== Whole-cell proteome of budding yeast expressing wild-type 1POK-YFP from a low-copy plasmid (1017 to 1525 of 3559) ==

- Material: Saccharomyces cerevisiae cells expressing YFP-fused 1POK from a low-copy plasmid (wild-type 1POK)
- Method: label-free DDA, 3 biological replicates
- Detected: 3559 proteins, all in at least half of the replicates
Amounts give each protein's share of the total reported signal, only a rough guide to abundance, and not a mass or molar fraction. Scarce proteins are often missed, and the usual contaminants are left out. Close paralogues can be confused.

gene	protein id	abundance (%)
MSH6	Q03834	0.015
MRS6	P32864	0.015
PCC1	Q3E833	0.015
GIS2	P53849	0.015
SCJ1	P25303	0.015
ASF1	P32447	0.015
IMP4	P53941	0.015
AKL1	P38080	0.015
BCP1	Q06338	0.015
YKR070W	P36151	0.015
GUT2	P32191	0.015
DRS1	P32892	0.015
NOC2	P39744	0.015
KTR4	P38131	0.015
DRE2	P36152	0.015
UFD1	P53044	0.015
MDJ1	P35191	0.015
HHO1	P53551	0.015
RSC4	Q02206	0.015
CNA1	P23287	0.015
DBP8	P38719	0.015
SSO2	P39926	0.015
ARP4	P80428	0.015
FPR2	P32472	0.015
TMA20	P89886	0.014
BAT2	P47176	0.014
QCR7	P00128	0.014
FOL2	P51601	0.014
ECM16	Q04217	0.014
XPT1	P47165	0.014
GRE2	Q12068	0.014
BMS1	Q08965	0.014
FMP41	P53889	0.014
VPS21	P36017	0.014
YGL242C	P53066	0.014
MNN5	P46982	0.014
CPR3	P25719	0.014
SDO1	Q07953	0.014
YPK1	P12688	0.014
CHD1	P32657	0.014
NTF2	P33331	0.014
HBS1	P32769	0.014
RIO2	P40160	0.014
MDH2	P22133	0.014
CBF5	P33322	0.014
NOP12	Q08208	0.014
KRE6	P32486	0.014
KAP122	P32767	0.014
MCM2	P29469	0.014
NUP145	P49687	0.014
SQT1	P35184	0.014
RPB8	P20436	0.014
KRE5	P22023	0.014
TSR4	P25040	0.014
RTS1	P38903	0.014
CDC21	P06785	0.014
GAR1	P28007	0.014
SAP190	P36123	0.014
CHO2	P05374	0.014
SEC66	P33754	0.014
CMD1	P06787	0.014
YPP1	P46951	0.014
RPL39	P04650	0.014
TMA64	Q04600	0.014
DOP1	Q03921	0.014
PDR5	P33302	0.014
SPE2	P21182	0.014
CMP2	P14747	0.014
LSB1	P53281	0.014
MGM1	P32266	0.014
RSC6	P25632	0.014
ERO1	Q03103	0.014
GRH1	Q04410	0.014
PAT1	P25644	0.014
PTC3	P34221	0.014
HSP31	Q04432	0.014
GET1	P53192	0.014
ACH1	P32316	0.014
RPL14A	P36105	0.014
UTP15	Q04305	0.014
IMD2	P38697	0.013
RIP1	P08067	0.013
TRA1	P38811	0.013
PBR1	P53878	0.013
DSL1	P53847	0.013
RPA34	P47006	0.013
POL2	P21951	0.013
SDH1	Q00711	0.013
RRP46	P53256	0.013
PDS5	Q04264	0.013
POM152	P39685	0.013
SEC15	P22224	0.013
MRPL3	P36516	0.013
EDC3	P39998	0.013
NSA1	P53136	0.013
BNA5	Q05979	0.013
CTR9	P89105	0.013
KRI1	P42846	0.013
YTA7	P40340	0.013
QNS1	P38795	0.013
KEX1	P09620	0.013
RSA3	Q05942	0.013
BCH1	Q05029	0.013
LCP5	P40079	0.013
CET1	O13297	0.013
MXR1	P40029	0.013
MON2	P48563	0.013
DID2	P69771	0.013
MET18	P40469	0.013
ASP1	P38986	0.013
YTA12	P40341	0.013
MGM101	P32787	0.013
PUB1	P32588	0.013
CDC73	Q06697	0.013
PRE4	P30657	0.013
NBA1	Q08229	0.013
ESF1	Q06344	0.013
GAS1	P22146	0.013
MNN9	P39107	0.013
REP2	P03872	0.013
YLR287C	Q05881	0.013
MPD2	Q99316	0.013
UBA2	P52488	0.013
VID27	P40157	0.013
UBP15	P50101	0.013
GIM5	Q04493	0.013
MNN11	P46985	0.013
PAP1	P29468	0.013
RPL36A	P05745	0.013
RPA12	P32529	0.013
LSM6	Q06406	0.013
UTP13	Q05946	0.013
NUP82	P40368	0.013
MEU1	Q07938	0.013
SVL3	Q03088	0.013
PRS4	P38063	0.013
ZRT1	P32804	0.013
CDC42	P19073	0.013
YGK1	P53144	0.013
DLD2	P46681	0.013
PAF1	P38351	0.013
SOL2	P37262	0.013
SFB2	P53953	0.013
GPI17	Q04080	0.013
ERV41	Q04651	0.012
YJU3	P28321	0.012
UBP3	Q01477	0.012
NPA3	P47122	0.012
PNO1	Q99216	0.012
URB2	P47108	0.012
CPR7	P47103	0.012
GPA1	P08539	0.012
DOT5	P40553	0.012
IMH1	Q06704	0.012
BNI5	P53890	0.012
THO2	P53552	0.012
VMA7	P39111	0.012
SWH1	P35845	0.012
MAK5	P38112	0.012
HEM3	P28789	0.012
DUS3	Q06053	0.012
TIF4632	P39936	0.012
YMR074C	Q04773	0.012
TIM23	P32897	0.012
UBC4	P15731	0.012
RPB4	P20433	0.012
AIM2	P39721	0.012
IPI3	P53877	0.012
SRP102	P36057	0.012
YML079W	Q03629	0.012
DDI1	P40087	0.012
RPL33B	P41056	0.012
ISD11	Q6Q560	0.012
RRP15	Q06511	0.012
RPS9B	P05755	0.012
RRP43	P25359	0.012
MRD1	Q06106	0.012
SAS10	Q12136	0.012
NUP84	P52891	0.012
RPS10A	Q08745	0.012
ARP9	Q05123	0.012
MET10	P39692	0.012
MYO1	P08964	0.012
LOC1	P43586	0.012
YFR006W	P43590	0.012
EFM1	P38732	0.012
SER33	P40510	0.012
MLC2	Q06580	0.012
HOG1	P32485	0.012
RCL1	Q08096	0.012
LTV1	P34078	0.012
YGR210C	P42942	0.012
EMP24	P32803	0.012
CPA1	P07258	0.012
CEG1	Q01159	0.012
TCD2	P36101	0.012
RPL24A	P04449	0.012
SPC3	Q12133	0.012
TIP20	P33891	0.012
PYK2	P52489	0.012
EMP47	P43555	0.012
AOS1	Q06624	0.012
NAS6	P50086	0.012
ARP7	Q12406	0.012
YPD1	Q07688	0.012
UTP4	Q06679	0.012
NUP57	P48837	0.012
NUP85	P46673	0.012
FUN30	P31380	0.012
PNC1	P53184	0.012
SOF1	P33750	0.012
NSA2	P40078	0.012
CCR4	P31384	0.012
RFC4	P40339	0.012
MSC1	Q03104	0.012
NIP7	Q08962	0.012
PSP2	P50109	0.012
DJP1	P40564	0.012
SEH1	P53011	0.012
AIM17	P23180	0.012
SEC3	P33332	0.012
BNA3	P47039	0.012
SIN3	P22579	0.012
RPC82	P32349	0.012
SEC65	P29478	0.012
PBP4	Q07362	0.012
SCD6	P45978	0.011
STE24	P47154	0.011
CMK1	P27466	0.011
YCF1	P39109	0.011
NIC96	P34077	0.011
SSB2	P40150	0.011
TDA10	P42938	0.011
KRE2	P27809	0.011
GOR1	P53839	0.011
HOC1	P47124	0.011
RPN13	O13563	0.011
OSH6	Q02201	0.011
RPL21A	Q02753	0.011
SSQ1	Q05931	0.011
RMT2	Q03305	0.011
CCA1	P21269	0.011
PDR17	P53844	0.011
CAB2	P40506	0.011
TAN1	P53072	0.011
KTR3	P38130	0.011
MSS51	P32335	0.011
MSH5	Q12175	0.011
BRR2	P32639	0.011
POL1	P13382	0.011
YMR090W	Q04304	0.011
RTT106	P40161	0.011
SRB2	P34162	0.011
HPM1	P40481	0.011
MDG1	P53885	0.011
GLC8	P41818	0.011
NUP157	P40064	0.011
YMC1	P32331	0.011
CNB1	P25296	0.011
UFD4	P33202	0.011
CBF1	P17106	0.011
MAD1	P40957	0.011
YVH1	Q02256	0.011
RRP1	P35178	0.011
PMT1	P33775	0.011
ARF1	P11076	0.011
YGL039W	P53183	0.011
RGD1	P38339	0.011
CSL4	P53859	0.011
ECM1	P39715	0.011
NUP188	P52593	0.011
NPL4	P33755	0.011
MAK21	Q12176	0.011
SRP72	P38688	0.011
IML2	P47031	0.011
CUE1	P38428	0.011
PNP1	Q05788	0.011
ERG12	P07277	0.011
LCB1	P25045	0.011
PTH2	P34222	0.011
SIL1	Q08199	0.011
SMY2	P32909	0.011
GSH1	P32477	0.011
SHE3	P38272	0.011
KRR1	P25586	0.011
YBR085C-A	O43137	0.011
YRA2	P36036	0.011
RET1	P22276	0.011
SGM1	P47166	0.011
TRS31	Q03337	0.011
SSB1	P11484	0.011
OSM1	P21375	0.011
SLK19	Q08581	0.011
MEF1	P25039	0.011
CIR2	Q08822	0.011
TOA2	P32774	0.011
RKM1	Q08961	0.011
RUP1	Q12242	0.011
EBP2	P36049	0.011
DLD1	P32891	0.011
REG1	Q00816	0.011
HSP42	Q12329	0.011
ARP5	P53946	0.011
AIM41	Q12032	0.011
SGT1	Q08446	0.011
MSN5	P52918	0.011
DOM34	P33309	0.011
PRM15	Q03262	0.011
YME2	P32843	0.011
MVP1	P40959	0.011
ESC1	Q03661	0.011
LSB5	P25369	0.011
PGA2	P53903	0.011
TOH1	P46992	0.011
YLH47	Q06493	0.011
HIS6	P40545	0.011
UTP8	P53276	0.011
ANP1	P32629	0.011
NOP14	Q99207	0.011
ATX1	P38636	0.011
SEC9	P40357	0.011
RTT102	P53330	0.011
LEC1	Q06839	0.011
ZNG1	P53729	0.011
YER134C	P40081	0.011
TRM8	Q12009	0.011
ECM32	P32644	0.01
CMS1	Q07897	0.01
GIN4	Q12263	0.01
RTT103	Q05543	0.01
MSC6	Q08818	0.01
BOS1	P25385	0.01
DSD1	P53095	0.01
YML6	P51998	0.01
MET12	P46151	0.01
RET3	P53600	0.01
UBP1	P25037	0.01
MSS116	P15424	0.01
RPL7A	P05737	0.01
GYP5	Q12344	0.01
ADE8	P04161	0.01
AAT1	Q01802	0.01
SER2	P42941	0.01
MYO3	P36006	0.01
SNF7	P39929	0.01
NNT1	Q05874	0.01
YCR090C	P25654	0.01
YDL086W	Q07505	0.01
RIB1	P38066	0.01
MRH1	Q12117	0.01
PEX14	P53112	0.01
SML1	Q04964	0.01
ARC18	Q05933	0.01
COX5A	P00424	0.01
DPH2	P32461	0.01
SYT1	Q06836	0.01
HAT2	P39984	0.01
OSH2	Q12451	0.01
PHO85	P17157	0.01
PMT2	P31382	0.01
CGI121	Q03705	0.01
SLX9	P53251	0.01
RAD27	P26793	0.01
DOG2	P38773	0.01
TFA2	P36145	0.01
PLP2	Q12017	0.01
COG8	Q04632	0.01
CYR1	P08678	0.01
COG3	P40094	0.01
NRD1	P53617	0.01
NMD3	P38861	0.01
HSE1	P38753	0.01
YLR361C-A	Q3E795	0.01
TFG2	P41896	0.01
NOP16	P40007	0.01
GIM3	P53900	0.01
STV1	P37296	0.01
RTG2	P32608	0.01
AIM21	P40563	0.01
PRE1	P22141	0.01
UTP14	Q04500	0.01
SMC3	P47037	0.01
MCX1	P38323	0.01
MAM33	P40513	0.01
SDS23	P53172	0.01
PBP1	P53297	0.01
ATF2	P53296	0.0099
GIP3	Q03016	0.0099
CDC24	P11433	0.0099
GPI16	P38875	0.0099
NHP6A	P11632	0.0099
RSM23	Q01163	0.0099
PIN3	Q06449	0.0099
RFC1	P38630	0.0099
OST3	P48439	0.0099
YIM1	P28625	0.0099
CKA1	P15790	0.0098
RSM7	P47150	0.0098
OSH7	P38755	0.0098
SFA1	P32771	0.0098
SFT1	P43682	0.0098
HSL1	P34244	0.0098
YHM2	Q04013	0.0098
TRM44	Q02648	0.0098
TOP1	P04786	0.0098
RAI1	P53063	0.0097
AVL9	Q12500	0.0097
PBS2	P08018	0.0097
RPL9B	P51401	0.0097
COY1	P34237	0.0097
YIR035C	P40579	0.0097
ALB1	P47019	0.0097
KAP114	P53067	0.0097
BZZ1	P38822	0.0097
MLP2	P40457	0.0096
PBY1	P38254	0.0096
RCF2	P53721	0.0096
VAC14	Q06708	0.0096
SER3	P40054	0.0096
CWP1	P28319	0.0095
NDI1	P32340	0.0095
DIM1	P41819	0.0095
YJR096W	P47137	0.0095
ATP17	Q06405	0.0095
PMU1	P36069	0.0095
RGD2	P43556	0.0095
RPC37	P36121	0.0094
ELP2	P42935	0.0094
BRE1	Q07457	0.0094
TUB3	P09734	0.0094
LCB2	P40970	0.0094
GYL1	Q04322	0.0094
SPB1	P25582	0.0094
KEL2	P50090	0.0094
CIS3	P47001	0.0094
MRP51	Q02950	0.0094
GCD14	P46959	0.0094
PSG1	P36081	0.0094
SEC1	P30619	0.0093
TIM13	P53299	0.0093
NAB6	Q03735	0.0093
STT4	P37297	0.0093
MMS2	P53152	0.0093
RQC2	Q12532	0.0092
PAN3	P36102	0.0092
NAT5	Q08689	0.0092
RPL31B	P0C2H9	0.0092
DYN2	Q02647	0.0092
ERV46	P39727	0.0092
RRP9	Q06506	0.0092
BET4	Q00618	0.0092
LEO1	P38439	0.0092
CDC9	P04819	0.0092
RPC17	P47076	0.0092
NOC4	Q06512	0.0092
VPS53	P47061	0.0092
RRP8	P38961	0.0092
CBP3	P21560	0.0092
OST5	Q92316	0.0091
RRP42	Q12277	0.0091
POL12	P38121	0.0091
EXO84	P38261	0.0091
RAS1	P01119	0.0091
HCA4	P20448	0.0091
RUD3	Q12234	0.0091
RSC9	Q03124	0.009
RTC3	P38804	0.009
CCC1	P47818	0.009
CKB1	P43639	0.009
FIS1	P40515	0.009
CRH1	P53301	0.009
SEC62	P21825	0.009
ADP1	P25371	0.009
PRE2	P30656	0.009
ATP16	Q12165	0.009
RRP45	Q05636	0.009
NOP10	Q6Q547	0.009
STU2	P46675	0.0089
LAA1	P39526	0.0089
MSH2	P25847	0.0089
COG7	P53195	0.0089
TAH11	P47112	0.0089
RTF1	P53064	0.0089
PMR1	P13586	0.0089
TRM5	P38793	0.0089
RSR1	P13856	0.0089
ALT2	P52892	0.0089
RAT1	Q02792	0.0088
MIA40	P36046	0.0088
PUF4	P25339	0.0088
TYW1	Q08960	0.0088
HAT1	Q12341	0.0088
APL4	Q12028	0.0088
YIL108W	P40483	0.0088
SPB4	P25808	0.0088
YMR130W	Q04223	0.0088
RRS1	Q08746	0.0088
TAO3	P40468	0.0087
RPB7	P34087	0.0087
MOG1	P47123	0.0087
SUB1	P54000	0.0087
KTI12	P34253	0.0087
DPB4	Q04603	0.0087
SMC1	P32908	0.0087
COX5B	P00425	0.0087
RPB5	P20434	0.0086
AST1	P35183	0.0086
YOR283W	Q12040	0.0086
CEX1	Q12453	0.0086